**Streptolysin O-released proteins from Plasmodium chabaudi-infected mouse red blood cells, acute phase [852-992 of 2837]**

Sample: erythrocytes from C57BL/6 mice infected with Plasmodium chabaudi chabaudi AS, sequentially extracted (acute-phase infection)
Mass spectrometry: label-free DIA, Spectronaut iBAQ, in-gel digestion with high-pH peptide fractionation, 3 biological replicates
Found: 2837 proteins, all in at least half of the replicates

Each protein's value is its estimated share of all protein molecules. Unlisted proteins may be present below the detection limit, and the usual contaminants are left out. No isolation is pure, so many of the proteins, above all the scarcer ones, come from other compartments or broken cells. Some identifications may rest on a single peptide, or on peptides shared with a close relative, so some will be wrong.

| Rank | Gene name | Description | Organism | Abundance (ppm) | Seen in | Usual location |
| --- | --- | --- | --- | --- | --- | --- |
| 852 | Sgpp1 | Sphingosine-1-phosphate phosphatase 1 | Mus musculus | 57 | 2/3 | endoplasmic reticulum and cell membrane |
| 853 | Ppm1a | Protein phosphatase 1A | Mus musculus | 57 | 3/3 | nucleus and cytoplasm |
| 854 | PCHAS_1229100 | mannose-6-phosphate isomerase, putative | Plasmodium chabaudi | 57 | 3/3 |  |
| 855 | PCHAS_0820600 | protein disulfide-isomerase PDI-Trans, putative | Plasmodium chabaudi | 57 | 3/3 |  |
| 856 | Cttn | Src substrate cortactin | Mus musculus | 57 | 3/3 | cytoplasm and cytoskeleton |
| 857 | Prkacb | cAMP-dependent protein kinase catalytic subunit beta | Mus musculus | 56 | 3/3 | cytoplasm and cell membrane |
| 858 | PCHAS_1101000 | skeleton-binding protein 1, putative | Plasmodium chabaudi | 56 | 3/3 |  |
| 859 | PCHAS_0409300 | phosphoglycerate mutase, putative | Plasmodium chabaudi | 56 | 3/3 |  |
| 860 | Tuba8 | Tubulin alpha-8 chain | Mus musculus | 56 | 3/3 | cytoplasm and cytoskeleton |
| 861 | Adss2 | Adenylosuccinate synthetase isozyme 2 | Mus musculus | 55 | 3/3 | cytoplasm and mitochondrion |
| 862 | Afg3l2 | Mitochondrial inner membrane m-AAA protease component AFG3L2 | Mus musculus | 55 | 2/3 | mitochondrion |
| 863 | Prkar1a | cAMP-dependent protein kinase type I-alpha regulatory subunit | Mus musculus | 55 | 3/3 | cell membrane |
| 864 | Tom1l1 | TOM1-like protein 1 | Mus musculus | 55 | 3/3 | Golgi and endosome membrane |
| 865 | Txnrd1 | Thioredoxin reductase 1, cytoplasmic | Mus musculus | 55 | 3/3 | cytoplasm |
| 866 | Cryl1 | Lambda-crystallin homolog | Mus musculus | 55 | 3/3 | cytoplasm |
| 867 | PCHAS_0418900 | ATP-dependent RNA helicase DDX60, putative | Plasmodium chabaudi | 54 | 3/3 |  |
| 868 | Syncrip | Heterogeneous nuclear ribonucleoprotein Q | Mus musculus | 53 | 3/3 | nucleus and nucleoplasm |
| 869 | Gtpbp1 | GTP-binding protein 1 | Mus musculus | 53 | 3/3 | cytoplasm |
| 870 | Myh9 | Myosin-9 | Mus musculus | 53 | 3/3 | cytoplasm and cytoskeleton |
| 871 | Ctps1 | CTP synthase 1 | Mus musculus | 53 | 3/3 | cytoplasm and cytosol |
| 872 | Hspe1 | 10 kDa heat shock protein, mitochondrial | Mus musculus | 53 | 3/3 | mitochondrion |
| 873 | PCHAS_1034000 | DNA damage-inducible protein 1, putative | Plasmodium chabaudi | 53 | 3/3 |  |
| 874 | Anxa2 | Annexin A2 | Mus musculus | 53 | 3/3 | secreted and extracellular space |
| 875 | Plpbp | Pyridoxal phosphate homeostasis protein | Mus musculus | 53 | 3/3 |  |
| 876 | Cops7a | COP9 signalosome complex subunit 7a | Mus musculus | 52 | 3/3 | cytoplasm and nucleus |
| 877 | Kpna3 | Importin subunit alpha-4 | Mus musculus | 52 | 3/3 | cytoplasm and nucleus |
| 878 | Rps5 | Small ribosomal subunit protein uS7 | Mus musculus | 52 | 3/3 | cytoplasm and nucleus |
| 879 | Eif3d | Eukaryotic translation initiation factor 3 subunit D | Mus musculus | 52 | 3/3 | cytoplasm |
| 880 | PCHAS_0838100 | fam-a protein | Plasmodium chabaudi | 52 | 3/3 |  |
| 881 | Tollip | Toll-interacting protein | Mus musculus | 52 | 3/3 | cytoplasm and endosome |
| 882 | Cd36 | Platelet glycoprotein 4 | Mus musculus | 52 | 3/3 | cell membrane and apical cell membrane |
| 883 | Hibch | 3-hydroxyisobutyryl-CoA hydrolase, mitochondrial | Mus musculus | 51 | 3/3 | mitochondrion |
| 884 | Iah1 | Isoamyl acetate-hydrolyzing esterase 1 homolog | Mus musculus | 51 | 3/3 |  |
| 885 | Csnk2a1 | Casein kinase II subunit alpha | Mus musculus | 51 | 3/3 | nucleus |
| 886 | Atp5mf | ATP synthase F(0) complex subunit f, mitochondrial | Mus musculus | 51 | 2/3 | mitochondrion |
| 887 | Picalm | Phosphatidylinositol-binding clathrin assembly protein | Mus musculus | 51 | 3/3 | cell membrane and membrane |
| 888 | Dhfr | Dihydrofolate reductase | Mus musculus | 51 | 3/3 | mitochondrion and cytoplasm |
| 889 | Prkar2b | cAMP-dependent protein kinase type II-beta regulatory subunit | Mus musculus | 51 | 3/3 | cytoplasm and cell membrane |
| 890 | PCHAS_1305800 | DNA primase small subunit, putative | Plasmodium chabaudi | 50 | 3/3 |  |
| 891 | PCHAS_1231800 | phosducin-like protein 1, putative | Plasmodium chabaudi | 50 | 3/3 |  |
| 892 | PCHAS_1120300 | signal recognition particle subunit SRP68, putative | Plasmodium chabaudi | 50 | 3/3 |  |
| 893 | Trim58 | E3 ubiquitin-protein ligase TRIM58 | Mus musculus | 50 | 3/3 |  |
| 894 | PCHAS_0705700 | SUMO-activating enzyme subunit 1, putative | Plasmodium chabaudi | 50 | 3/3 |  |
| 895 | PCHAS_0710100 | conserved Plasmodium protein, unknown function | Plasmodium chabaudi | 50 | 3/3 |  |
| 896 | PCHAS_1219300 | conserved protein, unknown function | Plasmodium chabaudi | 50 | 3/3 |  |
| 897 | PCHAS_1336700 | zinc finger protein, putative | Plasmodium chabaudi | 49 | 3/3 |  |
| 898 | Nrdc | Nardilysin | Mus musculus | 49 | 3/3 | mitochondrion and cell projection |
| 899 | PCHAS_1113800 | ribose-5-phosphate isomerase, putative | Plasmodium chabaudi | 49 | 3/3 |  |
| 900 | Acat1 | Acetyl-CoA acetyltransferase, mitochondrial | Mus musculus | 49 | 3/3 | mitochondrion |
| 901 | PCHAS_0501400 | DNA polymerase delta catalytic subunit, putative | Plasmodium chabaudi | 49 | 3/3 |  |
| 902 | Nras | GTPase NRas | Mus musculus | 49 | 2/3 | cell membrane and Golgi |
| 903 | Chmp2a | Charged multivesicular body protein 2a | Mus musculus | 49 | 3/3 | late endosome membrane and cytoplasm |
| 904 | PCHAS_1422900 | transcription elongation factor s-II, putative | Plasmodium chabaudi | 48 | 3/3 |  |
| 905 | Ppp1cb | Serine/threonine-protein phosphatase PP1-beta catalytic subunit | Mus musculus | 48 | 3/3 | cytoplasm and nucleus |
| 906 | PCHAS_0620300 | conserved protein, unknown function | Plasmodium chabaudi | 48 | 3/3 |  |
| 907 | Sort1 | Sortilin | Mus musculus | 48 | 3/3 | Golgi and endosome membrane |
| 908 | Acadl | Long-chain specific acyl-CoA dehydrogenase, mitochondrial | Mus musculus | 48 | 3/3 | mitochondrion |
| 909 | Metap2 | Methionine aminopeptidase 2 | Mus musculus | 48 | 3/3 | cytoplasm |
| 910 | Thop1 | Thimet oligopeptidase | Mus musculus | 48 | 3/3 | cytoplasm |
| 911 | PCHAS_1113100 | ras-related protein Rab-1A, putative | Plasmodium chabaudi | 48 | 3/3 |  |
| 912 | PCHAS_1355300 | tryptophan--tRNA ligase, putative | Plasmodium chabaudi | 47 | 3/3 |  |
| 913 | PCHAS_0525400 | fam-a protein | Plasmodium chabaudi | 47 | 3/3 |  |
| 914 | Cnpy2 | Protein canopy homolog 2 | Mus musculus | 47 | 3/3 | endoplasmic reticulum |
| 915 | Serpinb1a | Leukocyte elastase inhibitor A | Mus musculus | 47 | 3/3 | secreted and cytoplasm |
| 916 | Ecsit | Evolutionarily conserved signaling intermediate in Toll pathway, mitochondrial | Mus musculus | 47 | 3/3 | cytoplasm and nucleus |
| 917 | PCHAS_0520100 | conserved Plasmodium protein, unknown function | Plasmodium chabaudi | 47 | 3/3 |  |
| 918 | Pepd | Xaa-Pro dipeptidase | Mus musculus | 47 | 3/3 |  |
| 919 | Cavin2 | Caveolae-associated protein 2 | Mus musculus | 47 | 3/3 | cytoplasm and cytosol |
| 920 | Dstn | Destrin | Mus musculus | 47 | 3/3 |  |
| 921 | Prmt5 | Protein arginine N-methyltransferase 5 | Mus musculus | 47 | 3/3 | cytoplasm and nucleus |
| 922 | PCHAS_1451700 | splicing factor 3B subunit 3, putative | Plasmodium chabaudi | 47 | 3/3 |  |
| 923 | Nme3 | Nucleoside diphosphate kinase 3 | Mus musculus | 47 | 3/3 | mitochondrion and cytoplasm |
| 924 | Pfn1 | Profilin-1 | Mus musculus | 47 | 3/3 | cytoplasm and cytoskeleton |
| 925 | Jup | Junction plakoglobin | Mus musculus | 47 | 3/3 | cell junction and adherens junction |
| 926 | Gyg1 | Glycogenin-1 | Mus musculus | 46 | 3/3 | cytoplasm and nucleus |
| 927 | PCHAS_0612500 | eukaryotic translation initiation factor eIF2A, putative | Plasmodium chabaudi | 46 | 3/3 |  |
| 928 | Aldh7a1 | Alpha-aminoadipic semialdehyde dehydrogenase | Mus musculus | 46 | 3/3 | cytoplasm and cytosol |
| 929 | Ptpn11 | Tyrosine-protein phosphatase non-receptor type 11 | Mus musculus | 46 | 3/3 | cytoplasm |
| 930 | Snx5 | Sorting nexin-5 | Mus musculus | 46 | 3/3 | endosome and early endosome |
| 931 | Mcts1 | Malignant T-cell-amplified sequence 1 | Mus musculus | 45 | 3/3 | cytoplasm |
| 932 | PCHAS_0836500 | conserved Plasmodium protein, unknown function | Plasmodium chabaudi | 45 | 3/3 |  |
| 933 | PCHAS_1235900 | bis(5'-nucleosyl)-tetraphosphatase [asymmetrical], putative | Plasmodium chabaudi | 45 | 3/3 |  |
| 934 | Hsd17b4 | Peroxisomal multifunctional enzyme type 2 | Mus musculus | 45 | 2/3 | peroxisome |
| 935 | PCHAS_1243100 | AP-1/2 complex subunit beta, putative | Plasmodium chabaudi | 45 | 3/3 |  |
| 936 | PCHAS_1352700 | AMMECR1 domain-containing protein, putative | Plasmodium chabaudi | 45 | 3/3 |  |
| 937 | PCHAS_1419300 | conserved Plasmodium protein, unknown function | Plasmodium chabaudi | 45 | 3/3 |  |
| 938 | Serpinb6 | Serpin B6 | Mus musculus | 45 | 3/3 | cytoplasm |
| 939 | Tatdn1 | Deoxyribonuclease TATDN1 | Mus musculus | 45 | 3/3 | nucleus |
| 940 | Tiprl | TIP41-like protein | Mus musculus | 45 | 3/3 | cytoplasm |
| 941 | PCHAS_1453900 | SUMO-activating enzyme subunit 2, putative | Plasmodium chabaudi | 45 | 3/3 |  |
| 942 | Serpina3k | Serine protease inhibitor A3K | Mus musculus | 44 | 3/3 | secreted |
| 943 | Tomm70 | Mitochondrial import receptor subunit TOM70 | Mus musculus | 44 | 3/3 | mitochondrion |
| 944 | PCHAS_1133700 | pyrroline-5-carboxylate reductase, putative | Plasmodium chabaudi | 44 | 3/3 |  |
| 945 | Rab2a | Ras-related protein Rab-2A | Mus musculus | 44 | 3/3 | endoplasmic reticulum and melanosome |
| 946 | Ube2m | NEDD8-conjugating enzyme Ubc12 | Mus musculus | 44 | 3/3 |  |
| 947 | Prpsap2 | Phosphoribosyl pyrophosphate synthase-associated protein 2 | Mus musculus | 43 | 3/3 |  |
| 948 | Purb | Transcriptional regulator protein Pur-beta | Mus musculus | 43 | 3/3 | nucleus |
| 949 | Psph | Phosphoserine phosphatase | Mus musculus | 43 | 3/3 | cytoplasm and cytosol |
| 950 | Supv3l1 | ATP-dependent RNA helicase SUPV3L1, mitochondrial | Mus musculus | 43 | 2/3 | nucleus and mitochondrion |
| 951 | Lrrc47 | Leucine-rich repeat-containing protein 47 | Mus musculus | 43 | 3/3 |  |
| 952 | Pitpna | Phosphatidylinositol transfer protein alpha isoform | Mus musculus | 43 | 3/3 | cytoplasm and nucleus |
| 953 | PCHAS_1127700 | polyadenylate-binding protein 3, putative | Plasmodium chabaudi | 42 | 3/3 |  |
| 954 | PCHAS_1423100 | 4-nitrophenylphosphatase, putative | Plasmodium chabaudi | 42 | 3/3 |  |
| 955 | Coro1a | Coronin-1A | Mus musculus | 42 | 3/3 | cytoplasm and cytoskeleton |
| 956 | Pcbp2 | Poly(rC)-binding protein 2 | Mus musculus | 42 | 3/3 | nucleus and cytoplasm |
| 957 | Tm9sf1 | Transmembrane 9 superfamily member 1 | Mus musculus | 42 | 3/3 | lysosome and cytoplasmic vesicle |
| 958 | Lims1 | LIM and senescent cell antigen-like-containing domain protein 1 | Mus musculus | 42 | 3/3 | cell junction and focal adhesion |
| 959 | PCHAS_1463400 | pre-mRNA-splicing factor RBM22, putative | Plasmodium chabaudi | 42 | 3/3 |  |
| 960 | Cast | Calpastatin | Mus musculus | 42 | 3/3 |  |
| 961 | PCHAS_0509300 | Eps15-like protein, putative | Plasmodium chabaudi | 41 | 3/3 |  |
| 962 | Lrrc59 | Leucine-rich repeat-containing protein 59 | Mus musculus | 41 | 2/3 | microsome membrane and endoplasmic reticulum |
| 963 | PCHAS_1305700 | conserved protein, unknown function | Plasmodium chabaudi | 41 | 3/3 |  |
| 964 | Clic4 | Chloride intracellular channel protein 4 | Mus musculus | 41 | 3/3 | cytoplasm and cytoskeleton |
| 965 | Sdsl | Serine dehydratase-like | Mus musculus | 41 | 3/3 |  |
| 966 | Pbdc1 | Protein PBDC1 | Mus musculus | 40 | 3/3 |  |
| 967 | Tardbp | TAR DNA-binding protein 43 | Mus musculus | 40 | 3/3 | nucleus and cytoplasm |
| 968 | Ehd3 | EH domain-containing protein 3 | Mus musculus | 40 | 3/3 | recycling endosome membrane and cell membrane |
| 969 | PCHAS_1336000 | MORC family protein, putative | Plasmodium chabaudi | 40 | 3/3 |  |
| 970 | Lap3 | Cytosol aminopeptidase | Mus musculus | 40 | 3/3 | cytoplasm |
| 971 | Cars1 | Cysteine--tRNA ligase, cytoplasmic | Mus musculus | 40 | 3/3 | cytoplasm |
| 972 | PCHAS_0837700 | haloacid dehalogenase-like hydrolase, putative | Plasmodium chabaudi | 40 | 3/3 |  |
| 973 | PCHAS_1104800 | DNA mismatch repair protein MSH6, putative | Plasmodium chabaudi | 40 | 3/3 |  |
| 974 | Cops7b | COP9 signalosome complex subunit 7b | Mus musculus | 40 | 3/3 | cytoplasm and nucleus |
| 975 | PCHAS_0707500 | methyltransferase, putative | Plasmodium chabaudi | 40 | 3/3 |  |
| 976 | Tpk1 | Thiamine pyrophosphokinase 1 | Mus musculus | 40 | 3/3 |  |
| 977 | Vps35 | Vacuolar protein sorting-associated protein 35 | Mus musculus | 40 | 3/3 | cytoplasm and membrane |
| 978 | PCHAS_1200100 | fam-a protein | Plasmodium chabaudi | 40 | 3/3 |  |
| 979 | PCHAS_1002900 | conserved Plasmodium protein, unknown function | Plasmodium chabaudi | 40 | 3/3 |  |
| 980 | Aimp2 | Aminoacyl tRNA synthase complex-interacting multifunctional protein 2 | Mus musculus | 39 | 3/3 | cytoplasm and cytosol |
| 981 | Trim10 | Tripartite motif-containing protein 10 | Mus musculus | 39 | 3/3 | cytoplasm |
| 982 | Eif3h | Eukaryotic translation initiation factor 3 subunit H | Mus musculus | 39 | 3/3 | cytoplasm |
| 983 | Rab14 | Ras-related protein Rab-14 | Mus musculus | 39 | 3/3 | recycling endosome and early endosome membrane |
| 984 | PCHAS_0713500 | signal recognition particle subunit SRP72, putative | Plasmodium chabaudi | 39 | 3/3 |  |
| 985 | Atp6v1h | V-type proton ATPase subunit H | Mus musculus | 39 | 3/3 | cytoplasmic vesicle and clathrin-coated vesicle membrane |
| 986 | PCHAS_0807700 | 26S proteasome non-ATPase regulatory subunit 9, putative | Plasmodium chabaudi | 39 | 3/3 |  |
| 987 | Adprs | ADP-ribosylhydrolase ARH3 | Mus musculus | 39 | 3/3 | nucleus and cytoplasm |
| 988 | SEY1 | Protein SEY1 homolog | Plasmodium chabaudi | 38 | 3/3 | endoplasmic reticulum |
| 989 | PCHAS_0104000 | GYF domain-containing protein, putative | Plasmodium chabaudi | 38 | 3/3 |  |
| 990 | PCHAS_1467800 | fam-a protein | Plasmodium chabaudi | 38 | 3/3 |  |
| 991 | Isyna1 | Inositol-3-phosphate synthase 1 | Mus musculus | 38 | 3/3 | cytoplasm |
| 992 | PCHAS_1461300 | ankyrin-repeat protein, putative | Plasmodium chabaudi | 38 | 3/3 |  |